Title: guanylate kinase (GUK1) in Macaca fascicularis

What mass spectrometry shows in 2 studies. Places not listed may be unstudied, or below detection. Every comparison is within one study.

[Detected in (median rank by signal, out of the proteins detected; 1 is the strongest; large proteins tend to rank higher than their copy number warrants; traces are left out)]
cerebral cortex [no. 1800 of 5300 (1 study)]
spinal cord [no. 2100 of 5200 (1 study)]

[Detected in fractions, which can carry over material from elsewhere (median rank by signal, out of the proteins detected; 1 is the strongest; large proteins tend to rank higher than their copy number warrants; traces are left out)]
cerebral cortex, synaptosomes [no. 700 of 7900 (1 study)]